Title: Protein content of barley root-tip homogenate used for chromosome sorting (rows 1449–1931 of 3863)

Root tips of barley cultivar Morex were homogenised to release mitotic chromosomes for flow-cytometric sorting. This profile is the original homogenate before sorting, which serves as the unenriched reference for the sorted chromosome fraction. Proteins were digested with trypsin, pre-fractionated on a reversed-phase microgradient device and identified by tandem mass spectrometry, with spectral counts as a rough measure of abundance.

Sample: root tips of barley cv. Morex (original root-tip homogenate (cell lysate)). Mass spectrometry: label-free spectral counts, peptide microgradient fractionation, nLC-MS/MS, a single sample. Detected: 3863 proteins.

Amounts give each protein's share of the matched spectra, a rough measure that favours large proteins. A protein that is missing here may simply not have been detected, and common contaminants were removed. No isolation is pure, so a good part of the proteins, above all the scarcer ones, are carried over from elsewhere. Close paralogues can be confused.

rank	gene or accession	protein name	abundance (%)
1449	LOC123424755	Predicted protein	0.017
1450	A0A287H8Z3	Uncharacterized protein	0.017
1451	A0A287H950	Uncharacterized protein	0.017
1452	M0XZG2	Uncharacterized protein	0.017
1453	A0A287H945	RRM domain-containing protein	0.017
1454	A0A287H8Z8	RRM domain-containing protein	0.017
1455	A0A287H944	RRM domain-containing protein	0.017
1456	A0A287H949	Uncharacterized protein	0.017
1457	A0A287H990	RRM domain-containing protein	0.017
1458	A0A287WXL5	Uncharacterized protein	0.017
1459	A0A287KEJ7	tRNA-synt_1 domain-containing protein	0.017
1460	A0A287JSF7	3-isopropylmalate dehydrogenase	0.017
1461	A0A287R825	AMP-binding domain-containing protein	0.017
1462	LOC123410443	Predicted protein	0.017
1463	A0A287KG12	NADH-cytochrome b5 reductase	0.017
1464	A0A287KG68	NADH-cytochrome b5 reductase	0.017
1465	A0A287KG11	NADH-cytochrome b5 reductase	0.017
1466	A0A287KG19	NADH-cytochrome b5 reductase	0.017
1467	M0UKN4	NADH-cytochrome b5 reductase	0.017
1468	A0A287XWF8	Uncharacterized protein	0.017
1469	A0A287XWT8	Uncharacterized protein	0.017
1470	A0A287XWS8	Uncharacterized protein	0.017
1471	LOC123412296	H(+)-exporting diphosphatase	0.017
1472	A0A287R816	AMP-binding domain-containing protein	0.017
1473	A0A287JSC0	3-isopropylmalate dehydrogenase	0.017
1474	A0A287R7J8	AMP-binding domain-containing protein	0.017
1475	A0A287HBB8	Uncharacterized protein	0.017
1476	A0A287HB67	Uncharacterized protein	0.017
1477	A0A287HB65	Uncharacterized protein	0.017
1478	A0A287HBD6	Uncharacterized protein	0.017
1479	LOC123397978	Predicted protein	0.017
1480	A0A287KEP2	tRNA-synt_1 domain-containing protein	0.017
1481	A0A287H8X2	RRM domain-containing protein	0.017
1482	A0A287KEK2	tRNA-synt_1 domain-containing protein	0.017
1483	A0A287KEH4	tRNA-synt_1 domain-containing protein	0.017
1484	A0A287H954	RRM domain-containing protein	0.017
1485	LOC123442840	Predicted protein	0.017
1486	A0A287S239	Proteasome subunit alpha type	0.017
1487	A0A287KST5	Uncharacterized protein	0.017
1488	A0A287IJ80	PCI domain-containing protein	0.017
1489	F2E2F1	Predicted protein	0.017
1490	LOC123398509	AMP-binding domain-containing protein	0.017
1491	A0A287R7K9	AMP-binding domain-containing protein	0.017
1492	LOC123403425	Ribonucloprotein	0.017
1493	A0A287SEZ9	Semialdhyde_dh domain-containing protein	0.017
1494	LOC123445417	Predicted protein	0.017
1495	A0A287MI80	NAC-A/B domain-containing protein	0.017
1496	M0X743	Cytochrome b-c1 complex subunit 7	0.017
1497	A0A287IKA7	Uncharacterized protein	0.017
1498	A0A287I0F3	Ribosomal protein L15	0.017
1499	A0A287I0N4	Ribosomal protein L15	0.017
1500	A0A287RUX2	PfkB domain-containing protein	0.017
1501	A0A287NVH6	Nop domain-containing protein	0.017
1502	M0UZV1	Uncharacterized protein	0.017
1503	A0A287RG91	Uncharacterized protein	0.017
1504	A0A287WUC0	Uncharacterized protein	0.017
1505	A0A287WTY3	Predicted protein	0.017
1506	LOC123407903	transaldolase	0.017
1507	A0A287WU76	Predicted protein	0.017
1508	LOC123448571	Nop domain-containing protein	0.017
1509	A0A287NV45	Nop domain-containing protein	0.017
1510	A0A287NVD2	Nop domain-containing protein	0.017
1511	A0A287NVC7	Nop domain-containing protein	0.017
1512	A0A287DVR1	S10_plectin domain-containing protein	0.016
1513	A0A287U593	Peptidyl-prolyl cis-trans isomerase	0.016
1514	M0XII1	Peptidyl-prolyl cis-trans isomerase	0.016
1515	A0A287DVR0	S10_plectin domain-containing protein	0.016
1516	A0A287FYS6	CSD_1 domain-containing protein	0.016
1517	A0A287DVR8	S10_plectin domain-containing protein	0.016
1518	M0Z4I8	Uncharacterized protein	0.016
1519	A0A287HT99	MI domain-containing protein	0.016
1520	LOC123407251	Peptidyl-prolyl cis-trans isomerase	0.016
1521	A0A287U458	Uncharacterized protein	0.016
1522	A0A287FYU7	CSD_1 domain-containing protein	0.016
1523	A0A287FYV2	Uncharacterized protein	0.016
1524	A0A287FYT0	CSD_1 domain-containing protein	0.016
1525	A0A287FYT9	CSD_1 domain-containing protein	0.016
1526	A0A287FYT5	Uncharacterized protein	0.016
1527	A0A287FYU2	Uncharacterized protein	0.016
1528	A0A287FYU8	Uncharacterized protein	0.016
1529	A0A287FYS8	Uncharacterized protein	0.016
1530	A0A287FYR6	Uncharacterized protein	0.016
1531	A0A287FYS5	Uncharacterized protein	0.016
1532	A0A287U4K5	Uncharacterized protein	0.016
1533	A0A287FYT4	Uncharacterized protein	0.016
1534	A0A287VP41	Profilin	0.016
1535	A0A287VP69	Profilin	0.016
1536	M0UUA6	Uncharacterized protein	0.016
1537	M0UUA7	Uncharacterized protein	0.016
1538	A0A287U443	Uncharacterized protein	0.016
1539	A0A287U3U7	Uncharacterized protein	0.016
1540	A0A287FYU3	Uncharacterized protein	0.016
1541	A0A287HTA1	MI domain-containing protein	0.016
1542	F2CW75	Predicted protein	0.016
1543	A0A287R8Y9	GrpE protein homolog	0.016
1544	M0V9E6	Uncharacterized protein	0.016
1545	A0A287WMU6	Cytochrome c domain-containing protein	0.016
1546	A0A287WMU3	Cytochrome c domain-containing protein	0.016
1547	A0A287WMV8	Cytochrome c domain-containing protein	0.016
1548	A0A287WMV2	Cytochrome c domain-containing protein	0.016
1549	A0A287R8Z5	GrpE protein homolog	0.016
1550	A0A287R8T9	GrpE protein homolog	0.016
1551	A0A287R918	GrpE protein homolog	0.016
1552	LOC123395623	GrpE protein homolog	0.016
1553	M0YSD3	GrpE protein homolog	0.016
1554	A0A287S284	DHQ_synthase domain-containing protein	0.016
1555	A0A287PA36	Bac_surface_Ag domain-containing protein	0.016
1556	F2D827	Predicted protein	0.016
1557	A0A287PI95	NTP_transferase domain-containing protein	0.016
1558	A0A287U0I6	Uncharacterized protein	0.016
1559	A0A287UHU1	Uncharacterized protein	0.016
1560	A0A287E9M7	Uncharacterized protein	0.016
1561	LOC123443643	Predicted protein	0.016
1562	A0A287P8P9	NAD(P)-bd_dom domain-containing protein	0.016
1563	A0A287HPG7	eRF1_1 domain-containing protein	0.016
1564	A0A287S2A0	DHQ_synthase domain-containing protein	0.016
1565	A0A287LB65	Glutamine amidotransferase type-2 domain-containing protein	0.016
1566	A0A287S2G7	DHQ_synthase domain-containing protein	0.016
1567	A0A287IHV9	PEROXIDASE_4 domain-containing protein	0.016
1568	LOC123447344	4-hydroxy-7-methoxy-3-oxo-3,4-dihydro-2H-1,4-benzoxazin-2-yl glucosidebeta-D-glucosidase	0.016
1569	A0A287LL35	Glyco_transf_20 domain-containing protein	0.016
1570	A0A287LL39	Glyco_transf_20 domain-containing protein	0.016
1571	A0A287IHR1	PEROXIDASE_4 domain-containing protein	0.016
1572	A0A287IHS1	PEROXIDASE_4 domain-containing protein	0.016
1573	A0A287IHV4	PEROXIDASE_4 domain-containing protein	0.016
1574	A0A287IHV3	PEROXIDASE_4 domain-containing protein	0.016
1575	A0A287IHU9	PEROXIDASE_4 domain-containing protein	0.016
1576	M0YQK2	Oxidored_FMN domain-containing protein	0.016
1577	A0A287EG10	Oxidored_FMN domain-containing protein	0.016
1578	A0A287USE7	M16C_associated domain-containing protein	0.015
1579	A0A287L137	Uncharacterized protein	0.015
1580	A0A287USH8	M16C_associated domain-containing protein	0.015
1581	LOC123403859	Predicted protein	0.015
1582	A0A287J459	Uncharacterized protein	0.015
1583	A0A287J456	Uncharacterized protein	0.015
1584	LOC123402227	Predicted protein	0.015
1585	LOC123448832	Argininosuccinate lyase	0.015
1586	LOC123447847	Predicted protein	0.015
1587	A0A287JXM2	Fructose-bisphosphate aldolase	0.015
1588	A0A287FI72	Uncharacterized protein	0.015
1589	A0A287L141	Uncharacterized protein	0.015
1590	A0A287N846	Lipoyl-binding domain-containing protein	0.015
1591	A0A287L133	Uncharacterized protein	0.015
1592	LOC123443778	Predicted protein	0.015
1593	A0A287V4V8	Uncharacterized protein	0.015
1594	F2CV33	Predicted protein	0.015
1595	A0A287N8G8	Lipoyl-binding domain-containing protein	0.015
1596	A0A287N896	Lipoyl-binding domain-containing protein	0.015
1597	A0A287N8F8	Lipoyl-binding domain-containing protein	0.015
1598	A0A287F8K3	Uncharacterized protein	0.015
1599	A0A287I6S8	Eukaryotic translation initiation factor 5A	0.015
1600	LOC123426333	Eukaryotic translation initiation factor 5A	0.015
1601	A0A287F7L6	Uncharacterized protein	0.015
1602	A0A287VZE7	Uncharacterized protein	0.015
1603	A0A287KF14	Ubiquitin carboxyl-terminal hydrolase	0.015
1604	LOC123430839	UDP-glucose:glycoprotein glucosyltransferase	0.015
1605	A0A287KEZ4	Ubiquitin carboxyl-terminal hydrolase	0.015
1606	A0A287GAT9	Uncharacterized protein	0.015
1607	A0A287GAV1	AAA domain-containing protein	0.015
1608	A0A287GAS4	AAA domain-containing protein	0.015
1609	A0A287GAV0	AAA domain-containing protein	0.015
1610	A0A287GMN2	Uncharacterized protein	0.015
1611	A0A287GMK1	Uncharacterized protein	0.015
1612	LOC123444953	Predicted protein	0.015
1613	A0A287R0T2	Uncharacterized protein	0.015
1614	LOC123395716	ADP-ribosylation factor	0.015
1615	A0A287L367	Uncharacterized protein	0.015
1616	LOC123443873	RRM domain-containing protein	0.015
1617	A0A287J4F6	Uncharacterized protein	0.015
1618	A0A287JND5	Pyruvate kinase	0.015
1619	A0A287T069	PCI domain-containing protein	0.015
1620	A0A287GAU5	AAA domain-containing protein	0.015
1621	A0A287R182	Uncharacterized protein	0.015
1622	A0A287R0T3	Uncharacterized protein	0.015
1623	A0A287V9C1	Uncharacterized protein	0.015
1624	A0A287GAU8	AAA domain-containing protein	0.015
1625	LOC123407855	20 kDa chaperonin, chloroplastic	0.015
1626	A0A287L018	Protein ROOT HAIR DEFECTIVE 3 homolog	0.015
1627	A0A287L013	Protein ROOT HAIR DEFECTIVE 3 homolog	0.015
1628	M0UG18	Citrate synthase	0.015
1629	A0A287SHJ5	Citrate synthase	0.015
1630	A0A287SZZ9	PCI domain-containing protein	0.015
1631	A0A287T018	PCI domain-containing protein	0.015
1632	A0A287J4E7	Uncharacterized protein	0.015
1633	A0A287KFW9	Glutaredoxin	0.015
1634	M0XA21	Uncharacterized protein	0.015
1635	A0A287ND92	Methylthioribose-1-phosphate isomerase	0.015
1636	A0A287HZ31	Pyruvate kinase	0.015
1637	A0A287HZF0	Pyruvate kinase	0.015
1638	A0A287HZF5	Pyruvate kinase	0.015
1639	LOC123425756	V-type proton ATPase subunit H	0.015
1640	A0A287J4C7	Uncharacterized protein	0.015
1641	A0A287L005	Protein ROOT HAIR DEFECTIVE 3 homolog	0.015
1642	M0XJR1	Protein ROOT HAIR DEFECTIVE 3 homolog	0.015
1643	A0A287L007	Protein ROOT HAIR DEFECTIVE 3 homolog	0.015
1644	A0A287L022	Protein ROOT HAIR DEFECTIVE 3 homolog	0.015
1645	A0A287L026	Protein ROOT HAIR DEFECTIVE 3 homolog	0.015
1646	A0A287ND87	Methylthioribose-1-phosphate isomerase	0.015
1647	A0A287IBR3	Uncharacterized protein	0.015
1648	A0A287ND27	Methylthioribose-1-phosphate isomerase	0.015
1649	A0A287WDC4	Formate dehydrogenase mitochondrial	0.015
1650	LOC123407279	Formate dehydrogenase mitochondrial	0.015
1651	LOC123444782	alanine--glyoxylate transaminase	0.015
1652	M0X5A5	Uncharacterized protein	0.015
1653	A0A287G451	Uncharacterized protein	0.015
1654	A0A287FYT8	CCHC-type domain-containing protein	0.015
1655	A0A287DVN5	Uncharacterized protein	0.015
1656	A0A287DVP8	Uncharacterized protein	0.015
1657	A0A287DVN8	Uncharacterized protein	0.015
1658	A0A287HZB7	Pyruvate kinase	0.015
1659	A0A287GAT4	Uncharacterized protein	0.015
1660	A0A287IBT0	Uncharacterized protein	0.015
1661	A0A287NDY9	Uncharacterized protein	0.015
1662	A0A287NDK7	Uncharacterized protein	0.015
1663	A0A287MWE3	C2 domain-containing protein	0.015
1664	A0A287U1D7	Uncharacterized protein	0.015
1665	A0A287U1D3	Uncharacterized protein	0.015
1666	A0A287KFW7	Glutaredoxin domain-containing protein	0.015
1667	A0A287KG23	Glutaredoxin domain-containing protein	0.015
1668	LOC123443036	Predicted protein	0.015
1669	A0A287GAU2	Uncharacterized protein	0.015
1670	A0A287HGF8	Thioredoxin domain-containing protein	0.015
1671	A0A287MWD1	C2 domain-containing protein	0.015
1672	LOC123447885	alcohol dehydrogenase	0.015
1673	A0A287NDD8	ADH_zinc_N domain-containing protein	0.015
1674	A0A287MWE1	C2 domain-containing protein	0.015
1675	A0A287IBX2	Uncharacterized protein	0.015
1676	LOC123446796	C2 domain-containing protein	0.015
1677	A0A287NDX6	Uncharacterized protein	0.015
1678	A0A287MWE2	C2 domain-containing protein	0.015
1679	A0A287MWD5	C2 domain-containing protein	0.015
1680	LOC123427606	4-aminobutyrate--pyruvate transaminase	0.015
1681	LOC123449002	UDP-glucose 4,6-dehydratase	0.014
1682	A0A287UF86	Glutathione peroxidase	0.014
1683	A0A287Y035	Uncharacterized protein	0.014
1684	LOC123431304	Peroxidase	0.014
1685	A0A287M8Y9	Methyltransferase	0.014
1686	A0A287M904	Uncharacterized protein	0.014
1687	A0A287UF89	Glutathione peroxidase	0.014
1688	A0A287P9C9	Uncharacterized protein	0.014
1689	A0A287P879	Uncharacterized protein	0.014
1690	A0A287GF92	Glutamine amidotransferase type-1 domain-containing protein	0.014
1691	LOC123445117	Methyltransferase	0.014
1692	A0A287M8Y0	Uncharacterized protein	0.014
1693	A0A287QQT3	Uncharacterized protein	0.014
1694	A0A287GFA4	Glutamine amidotransferase type-1 domain-containing protein	0.014
1695	M0YWR6	Glutamine amidotransferase type-1 domain-containing protein	0.014
1696	A0A287GF94	Glutamine amidotransferase type-1 domain-containing protein	0.014
1697	A0A287F0N1	Uncharacterized protein	0.014
1698	A0A287F0Q7	Uncharacterized protein	0.014
1699	A0A287QQF7	Uncharacterized protein	0.014
1700	LOC123399365	shikimate dehydrogenase (NADP(+))	0.014
1701	A0A287QQE6	Uncharacterized protein	0.014
1702	LOC123447705	CBS domain-containing protein	0.014
1703	A0A287GF91	Glutamine amidotransferase type-1 domain-containing protein	0.014
1704	A0A287N7H2	Uncharacterized protein	0.014
1705	M0XT28	Protein kinase domain-containing protein	0.014
1706	A0A287UGR8	RmlD_sub_bind domain-containing protein	0.014
1707	A0A287V4I3	Uncharacterized protein	0.014
1708	A0A287V4Y4	Uncharacterized protein	0.014
1709	A0A287GFA3	Uncharacterized protein	0.014
1710	A0A287GF84	Uncharacterized protein	0.014
1711	A0A287GF82	Uncharacterized protein	0.014
1712	A0A287QQD7	Uncharacterized protein	0.014
1713	A0A287GTV5	AAA domain-containing protein	0.014
1714	A0A287S2L1	PCI domain-containing protein	0.014
1715	A0A287WYE4	Uncharacterized protein	0.014
1716	A0A287WY50	Uncharacterized protein	0.014
1717	A0A287WYC3	Uncharacterized protein	0.014
1718	M0UUS1	Thioredoxin reductase	0.014
1719	A0A287S2T5	PCI domain-containing protein	0.014
1720	M0WUX6	Uncharacterized protein	0.014
1721	A0A287PWX6	Uncharacterized protein	0.014
1722	LOC123443387	Predicted protein	0.014
1723	LOC123402047	Eukaryotic translation initiation factor 3 subunit J	0.014
1724	LOC123395497	adenylate kinase	0.014
1725	A0A287QTX4	ADK_lid domain-containing protein	0.014
1726	LOC123446754	Thioredoxin	0.014
1727	A0A287FAE8	Nascent polypeptide-associated complex subunit beta	0.014
1728	M0XIC8	Nascent polypeptide-associated complex subunit beta	0.014
1729	A0A287FAG1	Nascent polypeptide-associated complex subunit beta	0.014
1730	A0A287FAF8	Nascent polypeptide-associated complex subunit beta	0.014
1731	A0A287FAE0	Nascent polypeptide-associated complex subunit beta	0.014
1732	M0VWU1	YTH domain-containing protein	0.014
1733	M0VWU0	YTH domain-containing protein	0.014
1734	A0A287PMI9	YTH domain-containing protein	0.014
1735	A0A287PMG1	YTH domain-containing protein	0.014
1736	A0A287PMH1	YTH domain-containing protein	0.014
1737	A0A287PM94	YTH domain-containing protein	0.014
1738	A0A287PMK0	YTH domain-containing protein	0.014
1739	A0A287PMB9	YTH domain-containing protein	0.014
1740	A0A287GF99	Uncharacterized protein	0.014
1741	LOC123400202	Predicted protein	0.014
1742	A0A287S2H0	PCI domain-containing protein	0.014
1743	LOC123406958	Predicted protein	0.014
1744	LOC123401383	Thioredoxin reductase	0.014
1745	M0X0M4	Uncharacterized protein	0.014
1746	A0A287XRF0	Uncharacterized protein	0.014
1747	A0A287S2L8	PCI domain-containing protein	0.014
1748	A0A287UFC3	TPPII domain-containing protein	0.014
1749	A0A287PKZ5	PCI domain-containing protein	0.014
1750	A0A287PL58	PCI domain-containing protein	0.014
1751	A0A287PKY9	PCI domain-containing protein	0.014
1752	A0A287PL63	PCI domain-containing protein	0.014
1753	A0A287P785	Cation_ATPase_N domain-containing protein	0.014
1754	A0A287WYD8	Uncharacterized protein	0.014
1755	A0A287P780	Cation_ATPase_N domain-containing protein	0.014
1756	A0A287P8E0	Cation_ATPase_C domain-containing protein	0.014
1757	A0A287XRJ1	Uncharacterized protein	0.014
1758	A0A287XRN2	Uncharacterized protein	0.014
1759	M0X3G6	Cation_ATPase_N domain-containing protein	0.014
1760	A0A287GTP7	AAA domain-containing protein	0.014
1761	M0ZCE0	RanBD1 domain-containing protein	0.014
1762	A0A287WYG1	Uncharacterized protein	0.014
1763	A0A287V4M4	Uncharacterized protein	0.014
1764	A0A287GTU9	AAA domain-containing protein	0.014
1765	A0A287VC21	Uncharacterized protein	0.014
1766	LOC123443698	Predicted protein	0.014
1767	A0A287KYW7	Uncharacterized protein	0.014
1768	LOC123452713	Predicted protein	0.014
1769	A0A287GTS6	AAA domain-containing protein	0.014
1770	M0V694	Uncharacterized protein	0.014
1771	LOC123448266	Predicted protein	0.014
1772	A0A287U8Z2	Uncharacterized protein	0.013
1773	A0A287I2W7	Uncharacterized protein	0.013
1774	F2D0U3	Predicted protein	0.013
1775	A0A287I314	Uncharacterized protein	0.013
1776	A0A287U9D8	Uncharacterized protein	0.013
1777	A0A287U8Y6	Uncharacterized protein	0.013
1778	A0A287V164	Uncharacterized protein	0.013
1779	A0A287U938	Uncharacterized protein	0.013
1780	LOC123401417	Predicted protein	0.013
1781	A0A287V1L8	Uncharacterized protein	0.013
1782	LOC123441193	Importin N-terminal domain-containing protein	0.013
1783	A0A287K6V9	Uncharacterized protein	0.013
1784	A0A287K6R3	Uncharacterized protein	0.013
1785	A0A287Q976	Uncharacterized protein	0.013
1786	A0A287K6R5	Uncharacterized protein	0.013
1787	A0A287K6X2	Uncharacterized protein	0.013
1788	A0A287VSX5	MPN domain-containing protein	0.013
1789	A0A287VSV1	MPN domain-containing protein	0.013
1790	A0A287MWH1	Uncharacterized protein	0.013
1791	LOC123446792	Predicted protein	0.013
1792	A0A287V9J1	Uncharacterized protein	0.013
1793	A0A287V9N5	Uncharacterized protein	0.013
1794	LOC123401124	RNA helicase	0.013
1795	A0A287Q9B0	Uncharacterized protein	0.013
1796	A0A287HUJ1	Glyco_hydro_18 domain-containing protein	0.013
1797	A0A287HUJ4	Uncharacterized protein	0.013
1798	LOC123406032	Predicted protein	0.013
1799	A0A287GHZ3	PALP domain-containing protein	0.013
1800	LOC123447696	Predicted protein	0.013
1801	A0A287N753	Alba domain-containing protein	0.013
1802	A0A287N772	Alba domain-containing protein	0.013
1803	A0A287N7I4	Alba domain-containing protein	0.013
1804	A0A287P8P4	Uncharacterized protein	0.013
1805	A0A287P8A2	Uncharacterized protein	0.013
1806	LOC123401973	Eukaryotic translation initiation factor 3 subunit F	0.013
1807	F2CXK6	acetyl-CoA C-acyltransferase	0.013
1808	A0A287T4R1	TPR_REGION domain-containing protein	0.013
1809	A0A287T4R2	TPR_REGION domain-containing protein	0.013
1810	A0A287T4Z0	TPR_REGION domain-containing protein	0.013
1811	A0A287T504	TPR_REGION domain-containing protein	0.013
1812	A0A287T510	TPR_REGION domain-containing protein	0.013
1813	A0A287T4Y5	TPR_REGION domain-containing protein	0.013
1814	A0A287K6S1	Uncharacterized protein	0.013
1815	A0A287I370	Uncharacterized protein	0.013
1816	A0A287V5X7	Uncharacterized protein	0.013
1817	A0A287PC49	Imidazole glycerol phosphate synthase hisHF	0.013
1818	A0A287SWG7	ACB domain-containing protein	0.013
1819	LOC123452966	UDP-glucose 4,6-dehydratase	0.013
1820	A0A287URV6	Lipase_GDSL domain-containing protein	0.013
1821	A0A287PC54	Imidazole glycerol phosphate synthase hisHF	0.013
1822	LOC123402385	Predicted protein	0.013
1823	A0A287GK11	RuvB-like helicase	0.013
1824	A0A287GK10	RuvB-like helicase	0.013
1825	A0A287GK27	RuvB-like helicase	0.013
1826	LOC123428006	Predicted protein	0.013
1827	A0A287UM21	Uncharacterized protein	0.013
1828	A0A287UM58	Uncharacterized protein	0.013
1829	A0A287VT69	MPN domain-containing protein	0.013
1830	A0A287SWF2	ACB domain-containing protein	0.013
1831	LOC123410078	Eukaryotic translation initiation factor 4C	0.013
1832	LOC123443425	GFO_IDH_MocA domain-containing protein	0.013
1833	A0A287TEA2	Eukaryotic translation initiation factor 3 subunit F	0.013
1834	A0A287IJR3	Peptidylprolyl isomerase	0.013
1835	LOC123426841	Peptidylprolyl isomerase	0.013
1836	LOC123425228	UMP-CMP kinase	0.013
1837	A0A287HIV6	UMP-CMP kinase	0.013
1838	M0UM98	Uncharacterized protein	0.013
1839	M0VWE8	Peptidase A1 domain-containing protein	0.013
1840	A0A287GSJ3	Uncharacterized protein	0.013
1841	M0XS61	Uncharacterized protein	0.013
1842	LOC123401360	Isocitrate dehydrogenase	0.013
1843	A0A287P7S5	Arginine biosynthesis bifunctional protein ArgJ chloroplastic	0.012
1844	A0A287DTW2	Lipase_3 domain-containing protein	0.012
1845	F2DQW5	Cytochrome b-c1 complex subunit Rieske mitochondrial	0.012
1846	M0UPJ0	Cytochrome b-c1 complex subunit Rieske mitochondrial	0.012
1847	A0A287IDP0	Cytochrome b-c1 complex subunit Rieske mitochondrial	0.012
1848	A0A287IDI2	Cytochrome b-c1 complex subunit Rieske mitochondrial	0.012
1849	A0A287IDK5	Cytochrome b-c1 complex subunit Rieske mitochondrial	0.012
1850	M0XHQ5	Uncharacterized protein	0.012
1851	A0A287XH08	Uncharacterized protein	0.012
1852	A0A287JGV4	Uncharacterized protein	0.012
1853	A0A287HY50	PPM-type phosphatase domain-containing protein	0.012
1854	A0A287PUE6	Uncharacterized protein	0.012
1855	A0A287MMD1	FMN_red domain-containing protein	0.012
1856	A0A287MMB4	FMN_red domain-containing protein	0.012
1857	M0Z110	Uncharacterized protein	0.012
1858	A0A287NSN7	W2 domain-containing protein	0.012
1859	A0A287NSQ9	W2 domain-containing protein	0.012
1860	A0A287NT27	W2 domain-containing protein	0.012
1861	A0A287WP25	Uncharacterized protein	0.012
1862	A0A287WP26	Uncharacterized protein	0.012
1863	M0WVS8	AA_TRNA_LIGASE_II domain-containing protein	0.012
1864	A0A287T1G2	Uncharacterized protein	0.012
1865	A0A287T1G0	Uncharacterized protein	0.012
1866	A0A287T1K8	Uncharacterized protein	0.012
1867	A0A287T1H6	Uncharacterized protein	0.012
1868	A0A287T1H0	Uncharacterized protein	0.012
1869	A0A287T1G7	Uncharacterized protein	0.012
1870	A0A287G041	Lipase_3 domain-containing protein	0.012
1871	A0A287G040	Lipase_3 domain-containing protein	0.012
1872	A0A287MJ37	S-formylglutathione hydrolase	0.012
1873	A0A287PUF7	Uncharacterized protein	0.012
1874	A0A287PUG2	Uncharacterized protein	0.012
1875	A0A287PUE1	Uncharacterized protein	0.012
1876	A0A287PUD3	Uncharacterized protein	0.012
1877	A0A287PVA6	Uncharacterized protein	0.012
1878	A0A287HXU2	PPM-type phosphatase domain-containing protein	0.012
1879	A0A287US61	Pyruvate dehydrogenase E1 component subunit alpha	0.012
1880	A0A287P2B4	Uncharacterized protein	0.012
1881	M0XMR0	Uncharacterized protein	0.012
1882	A0A287E4Z8	Uncharacterized protein	0.012
1883	LOC123427051	Glucose-6-phosphate 1-dehydrogenase	0.012
1884	A0A287IPN7	Glucose-6-phosphate 1-dehydrogenase	0.012
1885	A0A287GW71	Pyruvate dehydrogenase E1 component subunit alpha	0.012
1886	A0A287GW56	Pyruvate dehydrogenase E1 component subunit alpha	0.012
1887	A0A287GW30	Pyruvate dehydrogenase E1 component subunit alpha	0.012
1888	LOC123452599	Predicted protein	0.012
1889	A0A287SJA9	Uncharacterized protein	0.012
1890	M0XXL9	Pyruvate kinase	0.012
1891	A0A287RG61	Uncharacterized protein	0.012
1892	A0A287JIK5	Bifunctional dihydrofolate reductase-thymidylate synthase	0.012
1893	A0A287JIV4	Bifunctional dihydrofolate reductase-thymidylate synthase	0.012
1894	A0A287JIQ1	Bifunctional dihydrofolate reductase-thymidylate synthase	0.012
1895	LOC123428176	Bifunctional dihydrofolate reductase-thymidylate synthase	0.012
1896	A0A287JIX6	Bifunctional dihydrofolate reductase-thymidylate synthase	0.012
1897	A0A287M8F3	Signal recognition particle subunit SRP72	0.012
1898	LOC123445093	Signal recognition particle subunit SRP72	0.012
1899	A0A287X085	Uncharacterized protein	0.012
1900	A0A287P557	UBA_e1_C domain-containing protein	0.012
1901	A0A287P512	UBA_e1_C domain-containing protein	0.012
1902	A0A287SSV5	Alpha-mannosidase	0.012
1903	M0XMQ9	Uncharacterized protein	0.012
1904	LOC123406994	Delta24(25)-sterol reductase	0.012
1905	A0A287XZT7	Delta24(25)-sterol reductase	0.012
1906	DIM	Delta24(25)-sterol reductase	0.012
1907	A0A287QBI1	Uncharacterized protein	0.012
1908	A0A287PHD3	Uncharacterized protein	0.012
1909	A0A287SSV0	Alpha-mannosidase	0.012
1910	A0A287SSR8	Alpha-mannosidase	0.012
1911	A0A287P517	UBA_e1_C domain-containing protein	0.012
1912	A0A287SSQ1	Alpha-mannosidase	0.012
1913	A0A287SSQ8	Alpha-mannosidase	0.012
1914	A0A287PQG2	CN hydrolase domain-containing protein	0.012
1915	A0A287PV69	Uncharacterized protein	0.012
1916	A0A287P5E6	UBA_e1_C domain-containing protein	0.012
1917	A0A287P697	UBA_e1_C domain-containing protein	0.012
1918	A0A287P5F1	UBA_e1_C domain-containing protein	0.012
1919	A0A287QAA5	WD_REPEATS_REGION domain-containing protein	0.012
1920	A0A287TID2	Protein arginine N-methyltransferase	0.012
1921	A0A287TID7	Protein arginine N-methyltransferase	0.012
1922	A0A287THZ9	Protein arginine N-methyltransferase	0.012
1923	A0A287TIE3	Protein arginine N-methyltransferase	0.012
1924	A0A287TI08	Protein arginine N-methyltransferase	0.012
1925	A0A287KZJ0	Ubiquitin carboxyl-terminal hydrolase	0.011
1926	LOC123444415	Predicted protein	0.011
1927	A0A287NPA6	U2 snRNP auxiliary factor large subunit	0.011
1928	A0A287NP26	U2 snRNP auxiliary factor large subunit	0.011
1929	M0YT09	Uncharacterized protein	0.011
1930	A0A287X226	Uncharacterized protein	0.011
1931	A0A287VM45	Uncharacterized protein	0.011